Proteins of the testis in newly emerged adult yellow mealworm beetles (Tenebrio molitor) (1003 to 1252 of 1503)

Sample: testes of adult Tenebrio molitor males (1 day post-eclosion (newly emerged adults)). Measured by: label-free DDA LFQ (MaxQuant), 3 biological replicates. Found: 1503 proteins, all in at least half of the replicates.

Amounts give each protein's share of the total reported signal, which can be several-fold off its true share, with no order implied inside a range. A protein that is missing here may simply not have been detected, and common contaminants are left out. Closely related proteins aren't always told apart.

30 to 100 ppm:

| Id | Description |
| --- | --- |
| XP_068892381.1 | large ribosomal subunit protein eL36 |
| XP_068892528.1 | GDP-mannose 4,6 dehydratase |
| XP_068892709.1 | collagen alpha-1(XVI) chain |
| XP_068892774.1 | juvenile hormone epoxide hydrolase 1-like |
| XP_068892814.1 | uncharacterized oxidoreductase YtbE-like |
| XP_068892932.1 | tryptophan--tRNA ligase, cytoplasmic |
| XP_068892956.1 | NAD-dependent protein deacetylase sirtuin-2 |
| XP_068893198.1 | F-actin-capping protein subunit alpha |
| XP_068893347.1 | ADP-ribosylation factor-like protein 2 |
| XP_068893396.1 | putative gamma-glutamylcyclotransferase CG2811 isoform X3 |
| XP_068893582.1 | retinol dehydrogenase 12-like |
| XP_068893786.1 | uncharacterized protein |
| XP_068893790.1 | dipeptidyl peptidase 3 isoform X2 |
| XP_068893853.1 | PC4 and SFRS1-interacting protein-like isoform X2 |
| XP_068894060.1 | guanine deaminase |
| XP_068894089.1 | papilin isoform X5 |
| XP_068894101.1 | sodium/potassium-transporting ATPase subunit alpha isoform X6 |
| XP_068894127.1 | translin isoform X2 |
| XP_068894273.1 | uncharacterized protein CG45076-like isoform X3 |
| XP_068894313.1 | dynein heavy chain, cytoplasmic isoform X2 |
| XP_068894398.1 | eukaryotic translation initiation factor 2 subunit 1 |
| XP_068894457.1 | heparan-alpha-glucosaminide N-acetyltransferase-like |
| XP_068894682.1 | threonine--tRNA ligase 1, cytoplasmic isoform X2 |
| XP_068894823.1 | zinc finger C2HC domain-containing protein 1C |
| XP_068894847.1 | splicing factor 3B subunit 2 isoform X3 |
| XP_068894914.1 | translation machinery-associated protein 7 homolog |
| XP_068894965.1 | luciferin 4-monooxygenase-like isoform X1 |
| XP_068895083.1 | small ribosomal subunit protein eS7 |
| XP_068895189.1 | 26S proteasome regulatory subunit 10B |
| XP_068895242.1 | serine/threonine-protein phosphatase 2A 56 kDa regulatory subunit epsilon isoform isoform X2 |
| XP_068895438.1 | zinc finger MYND domain-containing protein 10 |
| XP_068895521.1 | uncharacterized protein QIL1 |
| XP_068895555.1 | phosphoenolpyruvate carboxykinase |
| XP_068895586.1 | vacuolar protein sorting-associated protein 28 homolog |
| XP_068895634.1 | cilia- and flagella-associated protein 36 |
| XP_068895650.1 | ras-related protein Rab-2 |
| XP_068895775.1 | uncharacterized protein C14orf119 |
| XP_068895870.1 | atlastin isoform X1 |
| XP_068895897.1 | uncharacterized protein |
| XP_068896175.1 | small ribosomal subunit protein uS17 isoform X2 |
| XP_068896219.1 | uro-adherence factor A-like isoform X2 |
| XP_068896243.1 | tRNA selenocysteine 1-associated protein 1 isoform X3 |
| XP_068896448.1 | FAS-associated factor 1 |
| XP_068896482.1 | UBX domain-containing protein 4-like isoform X2 |
| XP_068896490.1 | dolichyl-diphosphooligosaccharide--protein glycosyltransferase subunit DAD1 |
| XP_068896552.1 | venom serine carboxypeptidase |
| XP_068896652.1 | succinate dehydrogenase [ubiquinone] iron-sulfur subunit, mitochondrial |
| XP_068896701.1 | uncharacterized protein |
| XP_068896731.1 | probable small nuclear ribonucleoprotein G |
| XP_068896769.1 | transferrin 2 isoform X1 |
| XP_068896798.1 | ADP-ribosylation factor-like protein 3 |
| XP_068896857.1 | phospholipase A-2-activating protein |
| XP_068896875.1 | large ribosomal subunit protein eL27 |
| XP_068896876.1 | NADH dehydrogenase [ubiquinone] 1 beta subcomplex subunit 7 |
| XP_068896902.1 | 26S proteasome regulatory subunit 8 |
| XP_068896942.1 | U2 small nuclear ribonucleoprotein A |
| XP_068896981.1 | putative aminopeptidase W07G4.4 |
| XP_068897020.1 | 26S proteasome non-ATPase regulatory subunit 11 |
| XP_068897384.1 | coatomer subunit gamma |
| XP_068897434.1 | sideroflexin-1-3-like |
| XP_068897437.1 | transcription initiation factor IIA subunit 1 |
| XP_068897663.1 | thioredoxin domain-containing protein 17-like |
| XP_068897735.1 | uncharacterized protein Theg |
| XP_068897793.1 | large ribosomal subunit protein eL37 |
| XP_068898227.1 | flightin |
| XP_068898252.1 | MICOS complex subunit MIC10-like |
| XP_068898287.1 | kinesin heavy chain |
| XP_068898302.1 | uncharacterized protein |
| XP_068898409.1 | elongation factor Tu |
| XP_068898508.1 | annexin A7-like |
| XP_068898606.1 | probable protein phosphatase CG10417 |
| XP_068898611.1 | actin-binding protein IPP-like |
| XP_068898751.1 | tubulin beta-4B chain-like |
| XP_068898756.1 | ADP-ribosylation factor-like protein 8 |
| XP_068898765.1 | heat shock 70 kDa protein cognate 4-like |
| XP_068898871.1 | large ribosomal subunit protein uL16 |
| XP_068899090.1 | obg-like ATPase 1 |
| XP_068899212.1 | cystathionine gamma-lyase-like |
| XP_068899246.1 | delta(3,5)-Delta(2,4)-dienoyl-CoA isomerase, mitochondrial |
| XP_068899464.1 | dynein axonemal heavy chain 2 |
| XP_068899517.1 | uncharacterized protein DDB_G0284459-like isoform X2 |
| XP_068899548.1 | glycogen debranching enzyme |
| XP_068899609.1 | large ribosomal subunit protein uL30 |
| XP_068899849.1 | apolipoprotein D-like |
| XP_068900031.1 | sn-1-specific diacylglycerol lipase ABHD11 |
| XP_068900037.1 | transmembrane emp24 domain-containing protein 2 |
| XP_068900108.1 | serine/threonine-protein kinase Wnk-like isoform X9 |
| XP_068900126.1 | apoptosis-inducing factor 3 isoform X2 |
| XP_068900324.1 | proline dehydrogenase 1, mitochondrial isoform X1 |
| XP_068900408.1 | uncharacterized protein |
| XP_068900411.1 | solute carrier family 25 member 3-like |
| XP_068900620.1 | serine/arginine-rich splicing factor 1A |
| XP_068900671.1 | 26S proteasome non-ATPase regulatory subunit 6 |
| XP_068900727.1 | microtubule-associated protein futsch-like isoform X2 |
| XP_068900802.1 | uncharacterized protein |
| XP_068901104.1 | collagen alpha-1(IV) chain |
| XP_068901294.1 | probable NADH dehydrogenase [ubiquinone] 1 alpha subcomplex subunit 12 |
| XP_068901689.1 | ubiquitin fusion degradation protein 1 homolog isoform X2 |
| XP_068901933.1 | beta-ureidopropionase |
| XP_068902004.1 | 26S proteasome non-ATPase regulatory subunit 13 |
| XP_068902009.1 | large ribosomal subunit protein eL6 |
| XP_068902127.1 | clathrin heavy chain |
| XP_068902429.1 | putative autophagy-related protein 11 |
| XP_068902510.1 | AP-1 complex subunit beta-1 |
| XP_068902764.1 | large ribosomal subunit protein uL13 |
| XP_068902853.1 | coiled-coil and C2 domain-containing protein 1-like isoform X2 |
| XP_068902959.1 | thioredoxin domain-containing protein 3 homolog |
| XP_068902990.1 | venom allergen 5-like |
| XP_068903124.1 | glycine--tRNA ligase |
| XP_068903188.1 | ubiquitin-conjugating enzyme E2 N-like |
| XP_068903226.1 | cytochrome c1, heme protein, mitochondrial |
| XP_068903400.1 | cytochrome c oxidase subunit NDUFA4 |
| XP_068903637.1 | ATP-dependent RNA helicase WM6 |
| XP_068903653.1 | queuosine 5-phosphate N-glycosylase/hydrolase |
| XP_068903654.1 | succinate dehydrogenase [ubiquinone] iron-sulfur subunit-like |
| XP_068903662.1 | small ribosomal subunit protein uS13 |
| XP_068903663.1 | uncharacterized protein |
| XP_068903735.1 | NADH dehydrogenase [ubiquinone] flavoprotein 1, mitochondrial-like |
| XP_068903871.1 | eukaryotic translation initiation factor 4 gamma 1-like isoform X1 |
| XP_068903901.1 | regucalcin-like |
| XP_068904018.1 | 26S proteasome non-ATPase regulatory subunit 1 |
| XP_068904034.1 | rac GTPase-activating protein 1 |
| XP_068904240.1 | small ribosomal subunit protein eS8 |
| XP_068904289.1 | dynactin subunit 3 |
| XP_068904364.1 | fibrous sheath CABYR-binding protein-like |
| XP_068904447.1 | cytoplasmic aconitate hydratase-like isoform X2 |
| XP_068904559.1 | probable citrate synthase 2, mitochondrial isoform X2 |
| XP_068904619.1 | putative tricarboxylate transport protein, mitochondrial |
| XP_068904620.1 | serine/threonine-protein phosphatase 2A activator |
| XP_068904700.1 | ATP-dependent 6-phosphofructokinase isoform X2 |
| XP_068904759.1 | dynamin-1-like protein isoform X4 |
| XP_068904862.1 | lysine--tRNA ligase isoform X2 |
| XP_068905208.1 | fructose-1,6-bisphosphatase 1-like |
| XP_068905480.1 | protein DDI1 homolog 2 isoform X3 |
| XP_068905501.1 | epimerase family protein SDR39U1 |
| XP_068905525.1 | 2-oxoglutarate dehydrogenase complex component E1-like isoform X7 |
| XP_068905952.1 | DNA-directed RNA polymerase II subunit RPB3 |
| XP_068905977.1 | eukaryotic translation initiation factor 3 subunit K |
| XP_068906073.1 | eukaryotic translation initiation factor 5 |
| XP_068906334.1 | glucosamine-6-phosphate isomerase isoform X1 |
| XP_068906473.1 | uncharacterized protein Aven |
| XP_068906772.1 | probable DNA double-strand break repair Rad50 ATPase isoform X2 |
| XP_068906801.1 | uncharacterized protein |
| XP_068906871.1 | protein FAM177A1 |
| XP_068906874.1 | uncharacterized protein |
| XP_068906906.1 | serine/threonine-protein phosphatase PP1-beta catalytic subunit isoform X2 |
| XP_068906916.1 | ragulator complex protein LAMTOR1 |
| XP_068907072.1 | luciferin 4-monooxygenase-like |
| XP_068907249.1 | phosphoserine phosphatase |
| XP_068907290.1 | radial spoke head protein 9 homolog isoform X3 |
| XP_068907458.1 | uncharacterized protein |
| XP_068907613.1 | aspartate--tRNA ligase, cytoplasmic |
| XP_068907618.1 | thioredoxin reductase 1, mitochondrial-like |
| XP_068907646.1 | charged multivesicular body protein 2a |
| XP_068907732.1 | glycogen phosphorylase |
| XP_068907793.1 | 26S proteasome non-ATPase regulatory subunit 8-like |
| XP_068907946.1 | uncharacterized protein |
| XP_068907968.1 | uncharacterized protein |
| XP_068908091.1 | single-stranded DNA-binding protein, mitochondrial |
| XP_068908183.1 | proteasome subunit alpha type-3 |
| XP_068908185.1 | uncharacterized protein |
| XP_068908189.1 | malignant T-cell-amplified sequence 1 homolog |
| XP_068908372.1 | ATPase ASNA1 homolog |
| XP_068908402.1 | T-complex protein 11-like protein 1 |
| XP_068908531.1 | small ribosomal subunit protein eS19-like |
| XP_068908557.1 | NADH dehydrogenase [ubiquinone] 1 alpha subcomplex subunit 9, mitochondrial |
| XP_068908596.1 | large proline-rich protein BAG6 isoform X3 |
| XP_068908858.1 | NADH-cytochrome b5 reductase 2 |
| XP_068909013.1 | uncharacterized protein |
| XP_068909094.1 | dehydrogenase/reductase SDR family member 4-like isoform X3 |
| XP_068909239.1 | cysteine and histidine-rich domain-containing protein morgana |
| XP_068909439.1 | arginine kinase-like |
| XP_068909471.1 | uncharacterized protein |
| XP_068909500.1 | phenylalanine--tRNA ligase beta subunit |
| XP_068909554.1 | glutamine synthetase 2 cytoplasmic isoform X2 |
| XP_068909871.1 | ragulator complex protein LAMTOR3 |
| XP_068909880.1 | uncharacterized protein PSMG1 |
| XP_068909881.1 | ATP synthase subunit O, mitochondrial |
| XP_068910035.1 | calcium-binding mitochondrial carrier protein Aralar1 isoform X3 |
| XP_068910084.1 | targeting protein for Xklp2 homolog isoform X2 |
| XP_068910143.1 | NAD(P)H-hydrate epimerase isoform X2 |
| XP_068910347.1 | probable isocitrate dehydrogenase |
| XP_068910378.1 | eukaryotic peptide chain release factor subunit 1 isoform X1 |
| XP_068910622.1 | phenoloxidase-activating factor 2-like |
| XP_068911177.1 | adrenodoxin-like protein 1, mitochondrial |
| XP_068911186.1 | protein held out wings isoform X5 |
| XP_068911190.1 | myelin expression factor 2 |
| XP_068911202.1 | uncharacterized protein |
| XP_068911259.1 | larval/pupal cuticle protein H1C |
| XP_068911311.1 | uncharacterized protein |
| XP_068911361.1 | neutral ceramidase-like |
| XP_068911546.1 | multivesicular body subunit 12B |
| XP_068911614.1 | large ribosomal subunit protein eL30 |
| XP_068911735.1 | B1 protein-like |
| XP_068911758.1 | WD repeat-containing protein 5B-like |
| XP_068911789.1 | angiotensin-converting enzyme-like isoform X2 |
| XP_068911865.1 | large ribosomal subunit protein eL15 |
| XP_068911927.1 | zinc finger RNA-binding protein isoform X7 |
| XP_068911987.1 | splicing factor 1 isoform X2 |
| XP_068912193.1 | ubiquitin thioesterase Otu1 |
| XP_068912274.1 | NADH dehydrogenase [ubiquinone] 1 beta subcomplex subunit 4 |
| XP_068912338.1 | zinc finger CCCH domain-containing protein 15 homolog |
| XP_068912360.1 | small ribosomal subunit protein uS11A |
| XP_068912996.1 | actin-related protein 1 |
| XP_068913008.1 | short/branched chain specific acyl-CoA dehydrogenase, mitochondrial |
| XP_068913428.1 | hydroxysteroid dehydrogenase-like protein 2 |
| XP_068913525.1 | fatty-acid amide hydrolase 2 |
| XP_068913534.1 | (E3-independent) E2 ubiquitin-conjugating enzyme UBE2O |
| XP_068913858.1 | 26S proteasome non-ATPase regulatory subunit 12 |
| XP_068913929.1 | NADH-quinone oxidoreductase subunit B 2-like |
| XP_068913981.1 | Golgi-associated plant pathogenesis-related protein 1-like |
| XP_068914111.1 | large ribosomal subunit protein eL34-like |
| XP_068914278.1 | serine protease persephone-like |
| XP_068914281.1 | adenosine kinase |
| XP_068914423.1 | pyridoxal-dependent decarboxylase domain-containing protein 1 |
| XP_068914452.1 | COP9 signalosome complex subunit 4 |
| XP_068914615.1 | uncharacterized protein glob1 |
| XP_068914626.1 | hepatocyte growth factor-regulated tyrosine kinase substrate |
| XP_068914629.1 | aldehyde dehydrogenase, dimeric NADP-preferring-like |
| XP_068914654.1 | uncharacterized protein |
| XP_068914807.1 | large ribosomal subunit protein eL38 |
| XP_068914898.1 | protein alan shepard isoform X8 |
| XP_068915068.1 | nuclear distribution protein nudE-like 1 |
| XP_068915567.1 | ubiquitin carboxyl-terminal hydrolase 7 isoform X2 |
| XP_068915594.1 | phosphoribosyl pyrophosphate synthase-associated protein 2 |
| XP_068915631.1 | enoyl-[acyl-carrier-protein] reductase, mitochondrial |
| XP_068915822.1 | actin-interacting protein 1 |
| XP_068915847.1 | protein phosphatase 1 regulatory subunit 7-like isoform X2 |
| XP_068915869.1 | adenylosuccinate lyase |
| XP_068916019.1 | lymphotoxin beta receptor inhibitor isoform X1 |
| XP_068916068.1 | midasin |
| XP_068916344.1 | dihydropteridine reductase |
| XP_068916544.1 | succinate--CoA ligase |
| XP_068916659.1 | plastin-2 isoform X2 |
| XP_068916716.1 | cullin-associated NEDD8-dissociated protein 1 isoform X2 |
| XP_068916728.1 | ensconsin-like isoform X7 |
| XP_068916729.1 | dihydropyrimidinase isoform X1 |
| XP_068916866.1 | peptidoglycan-recognition protein SC2-like |
| XP_068917011.1 | carbonic anhydrase |
| XP_068917140.1 | galactose mutarotase |
| XP_068917150.1 | uncharacterized protein |
| XP_068917222.1 | adenylyl cyclase-associated protein 1 isoform X3 |
| XP_068917423.1 | lysosomal alpha-glucosidase-like |
| XP_068917958.1 | obscurin isoform X8 |
| XP_068917994.1 | tubulin-specific chaperone E |
| XP_068918029.1 | pyruvate dehydrogenase E1 component subunit alpha, mitochondrial-like |
| XP_068918177.1 | parkin coregulated gene protein homolog |
| XP_068918209.1 | ras-related protein Rac1 |
| XP_068918342.1 | dynein intermediate chain 3, ciliary |
| XP_068918402.1 | DNA polymerase epsilon subunit 3 |